Title: Serine peptidase inhibitor Kazal type 5 (SPINK5) in Macaca mulatta [F6VTF2]

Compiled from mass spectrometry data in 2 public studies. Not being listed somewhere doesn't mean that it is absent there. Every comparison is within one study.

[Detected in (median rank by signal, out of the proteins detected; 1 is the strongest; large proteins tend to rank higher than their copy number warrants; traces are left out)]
* skin of back	rank 1300 of 5300 (1 study)
* facial skin	rank 1600 of 3400 (1 study)
* fallopian tube	rank 2600 of 6400 (1 study)

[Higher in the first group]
* albumin-depleted amniotic fluid from pregnant rhesus macaques; gestation day 110 vs day 85: 3.1x (n=7)

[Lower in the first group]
* albumin-depleted amniotic fluid from pregnant rhesus macaques; gestation day 135 vs day 110: 2.9x (n=7)